== Mus musculus Per2 Period circadian protein homolog 2 [O54943] ==

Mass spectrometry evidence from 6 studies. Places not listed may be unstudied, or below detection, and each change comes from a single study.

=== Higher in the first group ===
- wild-type Citrobacter rodentium infection vs uninfected [intestinal epithelial cells isolated from the colon of mice]: 1.4× (n=2)

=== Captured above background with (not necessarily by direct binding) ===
- BMAL1 pull-down vs control IgG [anti-BMAL1, anti-CLOCK and control IgG chromatin pull-downs from crosslinked nuclear extracts of kidney of adult C57BL/6N mice]: quantified only in Kidney BMAL1 (n=4)
- anti-PER2 immunoprecipitation vs IgG control, wild-type extract [immunoprecipitates from liver nuclear extracts of mice]: 3100× (n=2)
- anti-PER2 immunoprecipitation from wild-type vs Per1/2 knockout extract [immunoprecipitates from liver nuclear extracts of mice]: quantified only in PER2 IP wild-type (n=2)
- anti-CRY1 immunoprecipitation from wild-type vs Cry1/2 knockout extract, ZT0 [immunoprecipitates from liver nuclear extracts of mice]: quantified only in CRY1 IP WT ZT0 (n=2)
- BMAL1 pull-down vs control IgG [anti-BMAL1, anti-CLOCK and control IgG chromatin pull-downs from crosslinked nuclear extracts of liver of adult C57BL/6N mice]: quantified only in Liver BMAL1 (n=4)
- CLOCK pull-down vs control IgG [anti-BMAL1, anti-CLOCK and control IgG chromatin pull-downs from crosslinked nuclear extracts of liver of adult C57BL/6N mice]: quantified only in Liver CLOCK (n=4)
- BMAL1 pull-down vs control IgG [anti-BMAL1, anti-CLOCK and control IgG chromatin pull-downs from crosslinked nuclear extracts of lung of adult C57BL/6N mice]: quantified only in Lung BMAL1 (n=4)
- CLOCK pull-down vs control IgG [anti-BMAL1, anti-CLOCK and control IgG chromatin pull-downs from crosslinked nuclear extracts of lung of adult C57BL/6N mice]: quantified only in Lung CLOCK (n=4)

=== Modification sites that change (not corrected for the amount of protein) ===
- S1231 phosphorylation (O54943): HBSS starvation (1 h) vs fed DMEM, in ULK1-re-expressing cells [ULK1/ULK2 double knockout mouse embryonic fibroblasts]: 1.7× higher (n=5)
- S624 phosphorylation (O54943): HBSS starvation (1 h) vs fed DMEM, in ULK1-re-expressing cells [ULK1/ULK2 double knockout mouse embryonic fibroblasts]: 3.2× higher (n=5)
- S693 phosphorylation (O54943): HBSS starvation (1 h) vs fed DMEM, in ULK1-re-expressing cells [ULK1/ULK2 double knockout mouse embryonic fibroblasts]: 3.6× higher (n=5)
- S697 phosphorylation (O54943): HBSS starvation (1 h) vs fed DMEM, in ULK1-re-expressing cells [ULK1/ULK2 double knockout mouse embryonic fibroblasts]: 2.8× higher (n=5)
- S74 phosphorylation (O54943): HBSS starvation (1 h) vs fed DMEM, in ULK1-re-expressing cells [ULK1/ULK2 double knockout mouse embryonic fibroblasts]: 3× higher (n=5)
- S971 phosphorylation (O54943): quizartinib (24 h) vs untreated [mouse Ba/F3 cells expressing FLT3-ITD with the insertion in the tyrosine kinase domain]: 3.1× lower (n=4)
- S971 phosphorylation (O54943): HBSS starvation (1 h) vs fed DMEM, in ULK1-re-expressing cells [ULK1/ULK2 double knockout mouse embryonic fibroblasts]: 3.1× higher (n=5)
- S971 phosphorylation (O54943): pilocarpine-induced status epilepticus vs mock treatment, both 4 h after, diazepam given to both [hippocampus of adult male C57BL/6N mice]: 1.3× higher (n=4)